Title: Schizosaccharomyces pombe Uncharacterized peptidase C22G7.01c (SPAC22G7.01c)

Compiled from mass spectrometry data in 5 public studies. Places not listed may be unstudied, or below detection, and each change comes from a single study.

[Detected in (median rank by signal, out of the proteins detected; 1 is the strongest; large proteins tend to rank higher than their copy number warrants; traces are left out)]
cultured cells; #460 of 1800 (4 studies, 340 to 670)

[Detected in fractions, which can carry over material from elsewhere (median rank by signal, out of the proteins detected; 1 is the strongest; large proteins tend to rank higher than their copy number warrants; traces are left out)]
cultured cells, culture medium; #130 of 2800 (1 study)

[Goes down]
culture medium of Schizosaccharomyces pombe cells grown in defined synthetic medium for 12 h | phosphate starvation for 12 h vs phosphate-replete medium | 2.5x (n=3)